**H3C2 – Histone H3.2 in Zea mays**

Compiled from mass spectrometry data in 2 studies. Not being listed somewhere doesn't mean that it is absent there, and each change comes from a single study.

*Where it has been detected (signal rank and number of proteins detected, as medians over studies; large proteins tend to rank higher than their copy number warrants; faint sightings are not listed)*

embryo	#390 of 1700 (1 study)

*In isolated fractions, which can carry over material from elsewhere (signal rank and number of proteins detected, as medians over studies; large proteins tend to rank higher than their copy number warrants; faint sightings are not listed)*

leaf, depleted of abundant proteins	#530 of 2100 (1 study)

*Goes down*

callus induced from immature embryo (one month) vs immature embryo [callus induced in culture from immature zygotic embryos of maize Tuxpeño VS-535 vs immature zygotic embryos of maize Tuxpeño VS-535]: 3.8-fold (n=3)
callus induced from mature embryo (one month) vs mature embryo [callus induced in culture from mature zygotic embryos of maize Tuxpeño VS-535 vs mature zygotic embryos of maize Tuxpeño VS-535]: 2-fold (n=3)